Homo sapiens Exopolyphosphatase PRUNE1 (PRUNE1) (entries 1 to 186 of 373)

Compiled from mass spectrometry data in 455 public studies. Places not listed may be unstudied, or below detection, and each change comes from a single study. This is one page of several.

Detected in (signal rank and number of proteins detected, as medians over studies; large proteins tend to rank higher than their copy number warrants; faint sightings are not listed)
  Burkitt lymphoma tumor; #340 of 4900 (1 study)
  skeletal muscle fibers; #270 of 1800 (3 studies, 240 to 570)
  platelets; #560 of 3300 (6 studies, 380 to 1000)
  neuroblastoma cells; #440 of 1600 (1 study)
  blood platelets; #570 of 2600 (4 studies, 280 to 920)
  blood; #1100 of 3400 (1 study)
  peripheral blood mononuclear cells; #1500 of 6100 (4 studies, 1100 to 2500)
  red blood cells; #580 of 930 (1 study)
  TT cells; #1700 of 8100 (1 study)
  heart left ventricle; #1400 of 5500 (3 studies, 1300 to 2000)
  right ventricle myocardium; #1100 of 2600 (1 study)
  left ventricle myocardium; #1100 of 2700 (1 study)
  2-cell embryo; #1700 of 6100 (1 study)
  COR-L24 cells; #2200 of 8500 (1 study)
  right atrial appendage; #1500 of 3900 (1 study)
  right atrium; #1800 of 5200 (2 studies, 1500 to 2000)
  AMO-1 cells; #1800 of 5300 (1 study)
  stem cell-derived cardiomyocyte aggregates; #1600 of 4000 (1 study)
  left ventricle; #1800 of 5000 (5 studies, 1400 to 2200)
  left atrial appendage; #1200 of 2200 (1 study)
  iPSC-derived dopaminergic neurons; #2500 of 8800 (1 study)
  iPSC-derived neuronal cells; #2300 of 7600 (1 study)
  iPSC-derived cortical neurons; #2000 of 5500 (2 studies, 1300 to 2700)
  left atrium; #2000 of 5300 (1 study)
  cardiac organoids; #2000 of 5200 (2 studies, 1500 to 2400)
  myocardium; #1500 of 2800 (1 study)
  Purkinje cells; #1600 of 3400 (1 study)
  HCC1937 cells; #1800 of 4100 (1 study)
  LP-1 cells; #2500 of 8100 (1 study)
  articular chondrocytes; #2400 of 7200 (1 study)
  Caco-2 cells; #2300 of 6800 (3 studies, 2200 to 4300)
  prostate tumor orthograft (Homo sapiens with Mus musculus); #1500 of 3000 (1 study)
  pancreatic islets; #2000 of 5200 (2 studies, 1900 to 2200)
  germinal vesicle oocytes; #2200 of 6000 (1 study)
  bronchial epithelial cells (Homo sapiens with Severe acute respiratory syndrome-related coronavirus); #2100 of 5400 (1 study)
  occipital cortex; #1800 of 3800 (1 study)
  cortical organoids; #2000 of 4900 (4 studies, 1300 to 2600)
  soleus muscle; #2000 of 4700 (2 studies, 2000 to 2100)
  medulloblastoma; #2600 of 7700 (2 studies, 2500 to 2700)
  sperm; #2100 of 5000 (5 studies, 860 to 2700)
  bronchial epithelial cells; #2200 of 5500 (1 study)
  iPSC-derived midbrain dopaminergic neurons; #2500 of 6800 (2 studies, 2000 to 3000)
  medulloblastoma tumor; #2800 of 8300 (1 study)
  intestinal organoid monolayers (Homo sapiens with microbial community); #2400 of 6300 (1 study)
  SaOS-2 cells; #2600 of 7000 (1 study)
  bronchial epithelial cells (Homo sapiens with Severe acute respiratory syndrome coronavirus 2); #2300 of 5400 (1 study)
  skeletal muscle; #1900 of 3700 (6 studies, 1300 to 2500)
  white matter; #2600 of 6900 (1 study)
  lung; #3100 of 9800 (2 studies, 2300 to 3900)
  temporal cortex; #2200 of 4800 (2 studies, 1700 to 2600)
  temporal lobe; #1900 of 3800 (1 study)
  OPM-2 cells; #2800 of 8100 (1 study)
  Flp-In 293 cells; #2800 of 7700 (1 study)
  neutrophils; #2300 of 5000 (1 study)
  JJN-3 cells; #2900 of 8400 (1 study)
  SH-SY5Y cells; #2800 of 7500 (11 studies, middle half 2600 to 3800)
  neurons; #2400 of 5800 (1 study)
  cerebral organoids; #2500 of 6100 (6 studies, 1700 to 3400)
  mammary xenograft tumor (Homo sapiens with Mus musculus); #3000 of 8100 (1 study)
  H460 cells; #2700 of 6500 (1 study)
  testis; #2500 of 5700 (1 study)
  tear fluid; #1900 of 3200 (2 studies, 1800 to 1900)
  iPSC-derived cardiomyocytes; #2600 of 6000 (5 studies, 1200 to 3700)
  cardiac microtissue; #1900 of 3300 (1 study)
  prefrontal cortex; #3100 of 8500 (1 study)
  cancer cell lines; #2800 of 7300 (1 study)
  substantia nigra; #2400 of 5200 (1 study)
  MCF-7 cells; #2700 of 6500 (18 studies, middle half 2200 to 3200)
  cerebellum; #2100 of 3800 (3 studies, 2100 to 2300)
  midbrain organoids; #2300 of 4400 (2 studies, 830 to 3700)
  iPSC-derived retinal pigment epithelium; #3000 of 7600 (1 study)
  liver metastasis; #2900 of 7000 (1 study)
  premotor cortex; #2100 of 3700 (1 study)
  olfactory bulb; #2000 of 3000 (2 studies, 1800 to 2100)
  telencephalic organoids; #2700 of 5900 (1 study)
  lentoid bodies; #3300 of 8700 (1 study)
  MDA-MB-468 cells; #3300 of 8800 (2 studies, 2700 to 4000)
  HEK293 Flp-In cells; #3300 of 8400 (1 study)
  MEG-01 cells; #3100 of 7300 (2 studies, 2900 to 3300)
  double-positive cells; #2700 of 5800 (1 study)
  IMR-90 cells; #3200 of 7500 (1 study)
  iPSC-derived neurons; #3200 of 7500 (4 studies, 1800 to 4800)
  anterior lens capsule; #2700 of 5500 (1 study)
  dentate gyrus; #2600 of 4900 (1 study)
  LM2 cells; #3100 of 7100 (1 study)
  NCI-H1568 cells; #3100 of 7200 (1 study)
  hippocampal graft (Homo sapiens with Mus musculus); #3300 of 7600 (1 study)
  brain; #2700 of 5100 (3 studies, 2600 to 3300)
  A2780 cells; #3300 of 7600 (2 studies, 2800 to 3700)
  K562 cells; #3100 of 7000 (15 studies, middle half 3000 to 3600)
  thyroid gland; #2400 of 4000 (1 study)
  MFM223 and MDA-MB-231 cells; #3100 of 6900 (1 study)
  Ewing sarcoma xenograft tumors (Homo sapiens with Mus musculus); #2800 of 5600 (1 study)
  lymphoma cell lines; #3600 of 9100 (1 study)
  HEK293T cells; #3200 of 7100 (18 studies, middle half 2900 to 3600)
  DU145 cells; #3000 of 6200 (2 studies)
  SEM cells; #3400 of 8100 (1 study)
  jejunal enterocytes; #3000 of 6200 (1 study)
  MCF7-TR cells; #2100 of 3100 (1 study)
  iPSC-derived cardioids; #2600 of 4600 (1 study)
  naive T cells; #2800 of 5400 (1 study)
  iPSC-derived cardiac cells; #3200 of 6800 (1 study)
  MCF7 and T47D cells; #3300 of 7400 (1 study)
  breast; #3300 of 7300 (1 study)
  22Rv1 cells; #3100 of 6300 (4 studies, 2700 to 4100)
  interventricular septum; #2900 of 5400 (1 study)
  OE33 cells; #2900 of 5500 (1 study)
  OCI-Ly1 cells; #3500 of 7900 (1 study)
  T47D cells; #2900 of 5600 (5 studies, 2000 to 4000)
  chronic lymphocytic leukemia cells; #2500 of 4000 (2 studies, 2200 to 2800)
  lung tumor; #3200 of 6600 (2 studies, 2800 to 3600)
  THP-1 cells; #2800 of 5000 (4 studies, 900 to 4300)
  frontal cortex; #2900 of 5300 (2 studies, 2400 to 3400)
  Flp-In T-REx 293 cells; #3600 of 8300 (1 study)
  pluripotent stem cell-derived neurons; #2500 of 4100 (1 study)
  NCI-H660 cells; #3900 of 9500 (1 study)
  A-498 cells; #3400 of 7400 (1 study)
  colon cancer cells; #3100 of 6100 (1 study)
  brain organoids (Homo sapiens with Oropouche virus); #2900 of 5200 (1 study)
  iPSC-derived neural cells; #3700 of 8300 (1 study)
  VCaP cells; #3200 of 6300 (2 studies, 3000 to 3400)
  parietal cortex; #2500 of 3700 (1 study)
  HMC3 cells; #3700 of 8200 (1 study)
  skin; #3000 of 5300 (2 studies, 2700 to 3300)
  liver; #3500 of 7000 (3 studies, 2800 to 3600)
  skin organoid epidermis; #3500 of 7100 (1 study)
  induced neurons; #3600 of 7600 (3 studies, 2400 to 4000)
  Ramos cells; #3400 of 6700 (2 studies, 3100 to 3700)
  NALM-6 cells; #3800 of 8100 (1 study)
  D283 Med cells; #4100 of 9600 (1 study)
  colorectal adenoma; #3300 of 6300 (2 studies, 3000 to 3600)
  organotypic epidermis; #3400 of 6700 (1 study)
  RPMI-8226 cells; #3300 of 6200 (2 studies, 3200 to 3300)
  293T cells (Homo sapiens with Severe acute respiratory syndrome coronavirus 2); #3700 of 7600 (1 study)
  MOLM-13 cells; #3400 of 6600 (2 studies, 2500 to 4400)
  293T cells; #3700 of 7600 (1 study)
  A673 cells; #3400 of 6300 (1 study)
  mobilized peripheral blood CD34+ cells; #3900 of 8300 (1 study)
  kidney; #3100 of 5400 (2 studies, 2800 to 3500)
  pluripotent stem cells; #3200 of 5600 (1 study)
  BT-474 cells; #3800 of 8000 (2 studies, 3500 to 4100)
  K029A cells; #3400 of 6300 (1 study)
  cultured breast cell line; #3600 of 6900 (1 study)
  A375 cells; #3500 of 6800 (7 studies, 1300 to 5700)
  memory T cells; #3200 of 5500 (1 study)
  breast tumor; #3200 of 5400 (2 studies, 2700 to 3600)
  pleura; #3200 of 5500 (1 study)
  prostate cancer organoids; #3600 of 7100 (1 study)
  kidney tubulointerstitium; #3600 of 6800 (1 study)
  cerebral cortex; #3200 of 5600 (3 studies, 3200 to 4200)
  LNCaP cells; #3400 of 6300 (5 studies, 2400 to 4100)
  perirhinal cortex; #3000 of 4900 (1 study)
  thoracic aorta; #3600 of 6800 (1 study)
  retinal pigment epithelium; #3700 of 7100 (1 study)
  HEK293 cells; #3700 of 7200 (22 studies, middle half 3000 to 4100)
  ovarian tumor; #3700 of 7300 (3 studies, 3200 to 4400)
  urothelial cells; #3800 of 7500 (1 study)
  SK-N-BE(2) cells; #3600 of 6800 (2 studies, 3000 to 4200)
  hippocampus; #3000 of 4700 (2 studies, 2500 to 3500)
  differentiated neural progenitor cells; #3400 of 5900 (1 study)
  mammary epithelial and breast cancer cell lines; #2900 of 4300 (1 study)
  MDA-MB-415 cells; #2800 of 4000 (1 study)
  HFFF-TERT fibroblasts (Homo sapiens with human cytomegalovirus); #3400 of 5800 (1 study)
  BJ-5ta cells; #3600 of 6400 (1 study)
  HaCaT cells; #4100 of 8400 (3 studies, 4000 to 5200)
  synovial membrane; #3700 of 7000 (1 study)
  prostate cancer cells; #4400 of 9600 (1 study)
  urothelial cells (Homo sapiens with BK polyomavirus); #3900 of 7500 (1 study)
  entorhinal cortex; #3100 of 4800 (1 study)
  SK-MEL-28 cells; #4600 of 11000 (1 study)
  HAP1 cells; #3700 of 7000 (7 studies, 2600 to 5000)
  THP-1 macrophages; #3600 of 6300 (2 studies, 2700 to 4400)
  Huh7 cells; #4100 of 8200 (5 studies, 4000 to 5900)
  T-REx-293 cells; #3800 of 7100 (2 studies, 2700 to 5000)
  Calu-3 cells (Homo sapiens with Severe acute respiratory syndrome coronavirus 2); #3900 of 7400 (3 studies, 3300 to 5100)
  renal proximal tubular epithelial cells (Homo sapiens with BK polyomavirus); #3900 of 7500 (1 study)
  jejunal mucosa; #3600 of 6400 (1 study)
  CD34+ hematopoietic stem/progenitor cells; #3800 of 7000 (1 study)
  induced pluripotent stem cells; #4000 of 7800 (11 studies, middle half 3100 to 4700)
  HCCLM3 cells; #3500 of 5800 (1 study)
  MOLT-4 cells; #3600 of 6100 (1 study)
  glioblastoma cells; #3900 of 7200 (1 study)
  JeKo-1 cells; #3400 of 5500 (1 study)
  renal proximal tubular epithelial cells; #4000 of 7500 (1 study)
  pancreatic neuroendocrine neoplasm; #3900 of 7000 (1 study)
  SK-BR-3 cells; #3500 of 5600 (1 study)